Title: Protein content of mouse kidney measured by GeLC-MS spectral counting (rows 1–201 of 3631)

Whole kidneys from healthy mice were extracted, separated by SDS-PAGE, digested in gel and analysed by LC-MS/MS, and proteins are ranked by matched spectral counts. Much of the kidney's mass is proximal tubule, which reabsorbs filtered proteins, solutes and bicarbonate and carries out gluconeogenesis.

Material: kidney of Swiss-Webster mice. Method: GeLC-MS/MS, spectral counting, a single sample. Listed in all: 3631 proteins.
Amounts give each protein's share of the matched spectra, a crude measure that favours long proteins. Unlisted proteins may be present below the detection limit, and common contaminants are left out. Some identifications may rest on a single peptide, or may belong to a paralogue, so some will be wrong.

1. Lrp2, Low-density lipoprotein receptor-related protein 2 [A2ARV4] | 1.4%
2. Dync1h1, Cytoplasmic dynein 1 heavy chain 1 [Q9JHU4] | 1.1%
3. Atp5b, ATP synthase subunit beta, mitochondrial [IPI00468481] | 0.56%
4. Tln1, Talin-1 [P26039] | 0.52%
5. Cubn, Cubilin [Q9JLB4] | 0.49%
6. Flna, Filamin-A [Q8BTM8] | 0.49%
7. Atp1a1, Sodium/potassium-transporting ATPase subunit alpha-1 [Q8VDN2] | 0.48%
8. Macf1, Microtubule-actin cross-linking factor 1 [IPI00229613] | 0.46%
9. Spna2, Spectrin alpha chain, brain [IPI00753793] | 0.43%
10. Myh9, Myosin-9 [Q8VDD5] | 0.43%
11. Spnb2, Spectrin beta chain, brain 1 [IPI00121892] | 0.41%
12. Flnb, Filamin-B [Q80X90] | 0.4%
13. Atp5a1, ATP synthase subunit alpha, mitochondrial [IPI00130280] | 0.4%
14. Aco2, Aconitate hydratase, mitochondrial [Q99KI0] | 0.39%
15. Eef1a1, Elongation factor 1-alpha 1 [P10126] | 0.37%
16. Hspd1, 60 kDa heat shock protein, mitochondrial [P63038] | 0.37%
17. Tuba1a, Tubulin alpha-1A chain [P68369] | 0.34%
18. Tln2, Talin-2 [Q71LX4] | 0.33%
19. Fasn, Fatty acid synthase [P19096] | 0.33%
20. Hsp90ab1, Heat shock protein HSP 90-beta [P11499] | 0.32%
21. Tubb2b, Tubulin beta-2B chain [Q9CWF2] | 0.32%
22. Slc25a4, ADP/ATP translocase 1 [P48962] | 0.32%
23. Fbp1, Fructose-1,6-bisphosphatase 1 [Q9QXD6] | 0.31%
24. Cltc, Clathrin heavy chain 1 [Q68FD5] | 0.31%
25. Nnt, NAD(P) transhydrogenase, mitochondrial [Q61941] | 0.31%
26. Gm3200, similar to Glyceraldehyde-3-phosphate dehydrogenase [IPI00271869] | 0.3%
27. Iqgap1, Ras GTPase-activating-like protein IQGAP1 [Q9JKF1] | 0.3%
28. Ass1, Argininosuccinate synthase [P16460] | 0.3%
29. Ogdh, 2-oxoglutarate dehydrogenase complex component E1 [Q60597] | 0.29%
30. Sdha, Succinate dehydrogenase [ubiquinone] flavoprotein subunit, mitochondrial [Q8K2B3] | 0.29%
31. Eef2, Elongation factor 2 [P58252] | 0.28%
32. Pcx, Putative uncharacterized protein [IPI00114710] | 0.28%
33. Hbb-b2, Hemoglobin subunit beta-2 [P02089] | 0.28%
34. Gcn1l1, GCN1 general control of amino-acid synthesis 1-like 1 [IPI00457499] | 0.27%
35. Aldob, Fructose-bisphosphate aldolase B [Q91Y97] | 0.27%
36. Acaa2, 3-ketoacyl-CoA thiolase, mitochondrial [Q8BWT1] | 0.27%
37. LOC100044223, Alpha-enolase [IPI00462072] | 0.26%
38. Hba-a2, Putative uncharacterized protein [IPI00110658] | 0.26%
39. Ubr4, E3 ubiquitin-protein ligase UBR4 [A2AN08] | 0.25%
40. Slc27a2, Long-chain fatty acid transport protein 2 [O35488] | 0.25%
41. Lrba, Lipopolysaccharide-responsive and beige-like anchor protein [Q9ESE1] | 0.25%
42. Actb, Actin, cytoplasmic 1 [P60710] | 0.24%
43. Hadha, Trifunctional enzyme subunit alpha, mitochondrial [Q8BMS1] | 0.24%
44. Ehhadh, Peroxisomal bifunctional enzyme [Q9DBM2] | 0.24%
45. Hbb-b1, Hemoglobin subunit beta-1 [P02088] | 0.24%
46. Syne2, Nesprin-2 [Q6ZWQ0] | 0.22%
47. Acsm2, Acyl-coenzyme A synthetase ACSM2, mitochondrial [Q8K0L3] | 0.22%
48. Slc4a4, Electrogenic sodium bicarbonate cotransporter 1 [O88343] | 0.22%
49. Aldh1l1, Cytosolic 10-formyltetrahydrofolate dehydrogenase [Q8R0Y6] | 0.22%
50. 1300010F03Rik, Uncharacterized protein KIAA0564 homolog [IPI00850133] | 0.21%
51. Cdh16, Cadherin-16 [O88338] | 0.21%
52. Trf, Serotransferrin [IPI00139788] | 0.21%
53. Hspa8, Heat shock cognate 71 kDa protein [P63017] | 0.21%
54. Pdzk1, Na(+)/H(+) exchange regulatory cofactor NHE-RF3 [Q9JIL4] | 0.21%
55. Hspa9, Stress-70 protein, mitochondrial [P38647] | 0.21%
56. Anpep, Aminopeptidase N [P97449] | 0.21%
57. Slc25a5, ADP/ATP translocase 2 [P51881] | 0.21%
58. Slc25a3, Solute carrier family 25 member 3 [Q8VEM8] | 0.21%
59. Tkt, Transketolase [P40142] | 0.2%
60. Uba1, Ubiquitin-like modifier-activating enzyme 1 [Q02053] | 0.2%
61. Immt, MICOS complex subunit Mic60 [Q8CAQ8] | 0.2%
62. Acox1, Peroxisomal acyl-coenzyme A oxidase 1 [Q9R0H0] | 0.19%
63. Atp6v1a, V-type proton ATPase catalytic subunit A [P50516] | 0.19%
64. Mdh2, Malate dehydrogenase, mitochondrial [P08249] | 0.18%
65. Eprs, Bifunctional aminoacyl-tRNA synthetase [IPI00339916] | 0.18%
66. Hsp90b1, Endoplasmin [P08113] | 0.18%
67. Ldhb, L-lactate dehydrogenase B chain [P16125] | 0.18%
68. Cps1, Carbamoyl-phosphate synthase [ammonia], mitochondrial [Q8C196] | 0.18%
69. Gatm, Glycine amidinotransferase, mitochondrial [Q9D964] | 0.18%
70. Eif3a, Eukaryotic translation initiation factor 3 subunit A [P23116] | 0.18%
71. Vcp, Transitional endoplasmic reticulum ATPase [Q01853] | 0.17%
72. Mthfd1, C-1-tetrahydrofolate synthase, cytoplasmic [Q922D8] | 0.17%
73. Hspa5, Endoplasmic reticulum chaperone BiP [P20029] | 0.17%
74. Pgk1, Phosphoglycerate kinase 1 [P09411] | 0.17%
75. Lrpprc, Leucine-rich PPR motif-containing protein, mitochondrial [Q6PB66] | 0.17%
76. Vcl, Vinculin [Q64727] | 0.17%
77. Ndufs1, NADH-ubiquinone oxidoreductase 75 kDa subunit, mitochondrial [Q91VD9] | 0.16%
78. Oxct1, Succinyl-CoA:3-ketoacid coenzyme A transferase 1, mitochondrial [Q9D0K2] | 0.16%
79. Acadvl, Very long-chain specific acyl-CoA dehydrogenase, mitochondrial [P50544] | 0.16%
80. Acadm, Medium-chain specific acyl-CoA dehydrogenase, mitochondrial [P45952] | 0.16%
81. Vil1, Villin-1 [Q62468] | 0.16%
82. Acta1, Actin, alpha skeletal muscle [P68134] | 0.16%
83. Aco1, Cytoplasmic aconitate hydratase [P28271] | 0.16%
84. Copa, Coatomer subunit alpha [Q8CIE6] | 0.15%
85. Slc12a1, Solute carrier family 12 member 1 [P55014] | 0.15%
86. Usp9x, Ubiquitin carboxyl-terminal hydrolase 9X [P70398] | 0.15%
87. Pzp, Pregnancy zone protein [Q61838] | 0.15%
88. Pkm2, Pyruvate kinase isozymes M1/M2 [IPI00407130] | 0.15%
89. Serpina3k, Serine protease inhibitor A3K [P07759] | 0.15%
90. IPI00761611, Ring finger protein 213 | 0.15%
91. Msn, Moesin [P26041] | 0.15%
92. Keg1, Glycine N-acyltransferase-like protein Keg1 [Q9DCY0] | 0.15%
93. Dysf, Dysferlin [Q9ESD7] | 0.15%
94. Uqcrc1, Cytochrome b-c1 complex subunit 1, mitochondrial [Q9CZ13] | 0.14%
95. C3, Complement C3 [P01027] | 0.14%
96. Atp2a2, Sarcoplasmic/endoplasmic reticulum calcium ATPase 2 [O55143] | 0.14%
97. Dst, Dystonin [Q91ZU6] | 0.14%
98. Cat, Catalase [P24270] | 0.14%
99. Pck1, Phosphoenolpyruvate carboxykinase, cytosolic [GTP] [Q9Z2V4] | 0.14%
100. Mug1, Murinoglobulin-1 [P28665] | 0.14%
101. Aldh6a1, Methylmalonate-semialdehyde/malonate-semialdehyde dehydrogenase [acylating], mitochondrial [Q9EQ20] | 0.14%
102. Esd, S-formylglutathione hydrolase [Q9R0P3] | 0.14%
103. Ank3, Ankyrin-3 [G5E8K5] | 0.14%
104. Numa1, Nuclear mitotic apparatus protein 1 [E9Q7G0] | 0.14%
105. Hsp90aa1, Heat shock protein HSP 90-alpha [P07901] | 0.14%
106. Cpt1a, Carnitine O-palmitoyltransferase 1, liver isoform [P97742] | 0.14%
107. Car2, Carbonic anhydrase 2 [IPI00121534] | 0.14%
108. Idh1, Isocitrate dehydrogenase [NADP] cytoplasmic [O88844] | 0.14%
109. Dpp4, Dipeptidyl peptidase 4 [P28843] | 0.14%
110. Myo7b, Unconventional myosin-VIIb [Q99MZ6] | 0.14%
111. Pcca, Propionyl-CoA carboxylase alpha chain, mitochondrial [Q91ZA3] | 0.14%
112. Adh1, Alcohol dehydrogenase 1 [P00329] | 0.13%
113. Gpd1, Glycerol-3-phosphate dehydrogenase [NAD(+)], cytoplasmic [P13707] | 0.13%
114. Ywhaz, 14-3-3 protein zeta/delta [P63101] | 0.13%
115. Ace, Angiotensin-converting enzyme [P09470] | 0.13%
116. Plec1, Plectin-1 [IPI00400215] | 0.13%
117. IPI00123176, 37 kDa protein | 0.13%
118. Vps13c, Intermembrane lipid transfer protein VPS13C [Q8BX70] | 0.13%
119. Hspg2, Basement membrane-specific heparan sulfate proteoglycan core protein [Q05793] | 0.13%
120. Hadhb, Trifunctional enzyme subunit beta, mitochondrial [Q99JY0] | 0.12%
121. Aldoa, Fructose-bisphosphate aldolase A [P05064] | 0.12%
122. Ganab, Neutral alpha-glucosidase AB [Q8BHN3] | 0.12%
123. Glud1, Glutamate dehydrogenase 1, mitochondrial [P26443] | 0.12%
124. Ugcgl1, UDP-glucose:glycoprotein glucosyltransferase 1 [IPI00762897] | 0.12%
125. Acly, ATP-citrate synthase [Q91V92] | 0.12%
126. Iqgap2, Ras GTPase-activating-like protein IQGAP2 [Q3UQ44] | 0.12%
127. Gdi2, Rab GDP dissociation inhibitor beta [Q61598] | 0.12%
128. Dld, Dihydrolipoyl dehydrogenase, mitochondrial [O08749] | 0.12%
129. LOC100044177, Ezrin [IPI00330862] | 0.12%
130. Acsl1, Long-chain-fatty-acid--CoA ligase 1 [P41216] | 0.12%
131. Ndrg1, Protein NDRG1 [Q62433] | 0.12%
132. Utrn, utrophin [IPI00353420] | 0.12%
133. Aldh4a1, Delta-1-pyrroline-5-carboxylate dehydrogenase, mitochondrial [Q8CHT0] | 0.12%
134. Dnajc13, DnaJ (Hsp40) homolog, subfamily C, member 13 [IPI00666885] | 0.12%
135. Hdlbp, Vigilin [Q8VDJ3] | 0.12%
136. Idh2, Isocitrate dehydrogenase [NADP], mitochondrial [P54071] | 0.12%
137. Hspa4, Heat shock 70 kDa protein 4 [Q61316] | 0.12%
138. Ldha, L-lactate dehydrogenase A chain [P06151] | 0.12%
139. Enpep, Glutamyl aminopeptidase [P16406] | 0.12%
140. 1300001I01Rik, hypothetical protein LOC74148 [IPI00347394] | 0.11%
141. Myh11, Myosin-11 [O08638] | 0.11%
142. Apeh, Acylamino-acid-releasing enzyme [Q8R146] | 0.11%
143. Fh1, Fumarate hydratase, mitochondrial [IPI00129928] | 0.11%
144. Pgam1, Phosphoglycerate mutase 1 [Q9DBJ1] | 0.11%
145. Eea1, Early endosome antigen 1 [Q8BL66] | 0.11%
146. Uqcrfs1, Cytochrome b-c1 complex subunit Rieske, mitochondrial [Q9CR68] | 0.11%
147. Por, NADPH--cytochrome P450 reductase [P37040] | 0.11%
148. Acat1, Acetyl-CoA acetyltransferase, mitochondrial [Q8QZT1] | 0.11%
149. Tpi1, Triosephosphate isomerase [P17751] | 0.11%
150. Etfa, Electron transfer flavoprotein subunit alpha, mitochondrial [Q99LC5] | 0.11%
151. Hsd17b4, Peroxisomal multifunctional enzyme type 2 [P51660] | 0.11%
152. Hadh, Hydroxyacyl-coenzyme A dehydrogenase, mitochondrial [Q61425] | 0.11%
153. Prdx5, Peroxiredoxin-5, mitochondrial [P99029] | 0.11%
154. Prdx1, Peroxiredoxin-1 [P35700] | 0.11%
155. Atp1b1, Sodium/potassium-transporting ATPase subunit beta-1 [P14094] | 0.11%
156. Copb2, Coatomer subunit beta' [O55029] | 0.11%
157. Akr1a4, Alcohol dehydrogenase [IPI00466128] | 0.11%
158. Atp6v1b2, V-type proton ATPase subunit B, brain isoform [P62814] | 0.11%
159. Huwe1, E3 ubiquitin-protein ligase HUWE1 [Q7TMY8] | 0.11%
160. Nme2, Nucleoside diphosphate kinase B [Q01768] | 0.11%
161. P4hb, Protein disulfide-isomerase [P09103] | 0.11%
162. Fah, Fumarylacetoacetase [P35505] | 0.1%
163. Selenbp2, Selenium-binding protein 2 [Q63836] | 0.1%
164. Dak, Bifunctional ATP-dependent dihydroxyacetone kinase/FAD-AMP lyase (cyclizing) [IPI00310669] | 0.1%
165. Cpt2, Carnitine O-palmitoyltransferase 2, mitochondrial [P52825] | 0.1%
166. Trap1, Heat shock protein 75 kDa, mitochondrial [Q9CQN1] | 0.1%
167. Slc5a2, Sodium/glucose cotransporter 2 [Q923I7] | 0.1%
168. Tufm, Elongation factor Tu, mitochondrial [Q8BFR5] | 0.1%
169. Calr, Calreticulin [P14211] | 0.1%
170. Htt, Huntingtin [P42859] | 0.1%
171. Dctn1, Dynactin subunit 1 [O08788] | 0.099%
172. Myo6, Unconventional myosin-VI [Q64331] | 0.099%
173. Hgd, Homogentisate 1,2-dioxygenase [O09173] | 0.099%
174. Sardh, Sarcosine dehydrogenase, mitochondrial [Q99LB7] | 0.098%
175. Got2, Aspartate aminotransferase, mitochondrial [P05202] | 0.097%
176. COX2, Cytochrome c oxidase subunit 2 [IPI00131176] | 0.097%
177. Vps13a, Intermembrane lipid transfer protein VPS13A [Q5H8C4] | 0.097%
178. Hyou1, Hypoxia up-regulated protein 1 [Q9JKR6] | 0.097%
179. Mccc1, Methylcrotonoyl-CoA carboxylase subunit alpha, mitochondrial [Q99MR8] | 0.096%
180. Letm1, Mitochondrial proton/calcium exchanger protein [Q9Z2I0] | 0.096%
181. Pdia3, Protein disulfide-isomerase A3 [P27773] | 0.095%
182. Ywhae, 14-3-3 protein epsilon [P62259] | 0.095%
183. Aifm1, Apoptosis-inducing factor 1, mitochondrial [Q9Z0X1] | 0.095%
184. LOC100047429, ATP synthase subunit O, mitochondrial [IPI00118986] | 0.095%
185. Vdac1, Non-selective voltage-gated ion channel VDAC1 [Q60932] | 0.095%
186. Ddb1, DNA damage-binding protein 1 [Q3U1J4] | 0.095%
187. Sucla2, Succinate--CoA ligase [ADP-forming] subunit beta, mitochondrial [Q9Z2I9] | 0.095%
188. Rpn2, Dolichyl-diphosphooligosaccharide--protein glycosyltransferase subunit 2 [Q9DBG6] | 0.095%
189. Etfb, Electron transfer flavoprotein subunit beta [Q9DCW4] | 0.095%
190. Slc3a1, Amino acid transporter heavy chain SLC3A1 [Q91WV7] | 0.095%
191. Crot, Peroxisomal carnitine O-octanoyltransferase [Q9DC50] | 0.095%
192. Acss1, Acetyl-coenzyme A synthetase 2-like, mitochondrial [Q99NB1] | 0.095%
193. Cs, Citrate synthase, mitochondrial [Q9CZU6] | 0.094%
194. Rrbp1, Ribosome-binding protein 1 [Q99PL5] | 0.094%
195. Anxa6, Annexin A6 [P14824] | 0.094%
196. Hnrnpk, Heterogeneous nuclear ribonucleoprotein K [P61979] | 0.094%
197. Abcd3, ATP-binding cassette sub-family D member 3 [P55096] | 0.094%
198. Igf2r, Cation-independent mannose-6-phosphate receptor [Q07113] | 0.093%
199. Birc6, Dual E2 ubiquitin-conjugating enzyme/E3 ubiquitin-protein ligase BIRC6 [O88738] | 0.093%
200. Cryl1, Lambda-crystallin homolog [Q99KP3] | 0.092%
201. Aldh2, Aldehyde dehydrogenase, mitochondrial [P47738] | 0.092%

Megalin (Lrp2) and cubilin, the endocytic receptors that retrieve filtered proteins in the proximal tubule, rank among the highest entries. Other proximal tubule markers are also prominent, including the sodium bicarbonate cotransporter NBCe1 (Slc4a4), Slc27a2 and Acsm2, along with the gluconeogenic enzymes fructose-1,6-bisphosphatase and pyruvate carboxylase. Spectral counting favours long proteins, which partly explains the high ranks of dynein heavy chain, talin and MACF1.